== NID1, Nidogen 1, Canis lupus ==

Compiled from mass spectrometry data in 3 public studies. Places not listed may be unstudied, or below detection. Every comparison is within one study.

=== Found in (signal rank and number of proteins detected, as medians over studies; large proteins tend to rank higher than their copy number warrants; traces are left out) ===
cerebrospinal fluid; #280 of 1000 (1 study)
endothelial colony-forming cells; #4400 of 7200 (1 study)

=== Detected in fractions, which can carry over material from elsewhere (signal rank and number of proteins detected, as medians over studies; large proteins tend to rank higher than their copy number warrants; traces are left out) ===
adipose-derived mesenchymal stem cells, culture medium; #50 of 770 (1 study)
cerebrospinal fluid, SEC fraction 4; #91 of 1100 (1 study)
cerebrospinal fluid, SEC fraction 5; #170 of 1200 (1 study)
cerebrospinal fluid, extracellular vesicles; #210 of 1300 (1 study)

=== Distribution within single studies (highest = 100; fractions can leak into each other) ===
fractions of cerebrospinal fluid: SEC fraction 4 100, extracellular vesicles 31, SEC fraction 5 28, whole 11, down to depleted of abundant proteins 5

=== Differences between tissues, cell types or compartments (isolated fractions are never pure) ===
pooled cerebrospinal fluid from dogs | SEC fraction 3 (EV-enriched) vs intact CSF | 3.1x higher (n=3)
pooled cerebrospinal fluid from dogs | SEC fraction 3 vs SEC fraction 4 | 5.6x lower (n=3)